Title: PLBD2, Phospholipase B-like in Macaca fascicularis

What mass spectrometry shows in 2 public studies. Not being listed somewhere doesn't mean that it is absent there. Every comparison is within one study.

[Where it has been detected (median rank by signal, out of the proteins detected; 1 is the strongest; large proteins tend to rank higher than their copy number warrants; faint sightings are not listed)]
- sperm | #680 of 1500 (1 study)

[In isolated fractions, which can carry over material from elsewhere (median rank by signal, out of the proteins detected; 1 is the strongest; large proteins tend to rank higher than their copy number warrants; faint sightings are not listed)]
- cerebral cortex, synaptosomes | #1400 of 7900 (1 study)

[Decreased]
- cryopreservation without AFP III vs fresh, in sperm of adult cynomolgus macaques: 2.1× (n=3)